Saccharomyces cerevisiae BUB2 (Mitotic check point protein BUB2)

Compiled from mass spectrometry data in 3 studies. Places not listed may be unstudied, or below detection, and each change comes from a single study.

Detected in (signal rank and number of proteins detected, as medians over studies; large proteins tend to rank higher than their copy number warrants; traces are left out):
• cultured cells: no. 2600 of 3900 (1 study)

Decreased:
• Zeocin vs untreated, in wild-type cells, in chromatin fraction of alpha-factor G1-arrested Saccharomyces cerevisiae cells: 1.6x (n=3)

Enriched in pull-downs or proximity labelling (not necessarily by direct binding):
• Tpk2-TurboID pull-down vs wild type without TurboID, in streptavidin pull-downs from Saccharomyces cerevisiae cells: quantified only in Tpk2-TurboID (n=2)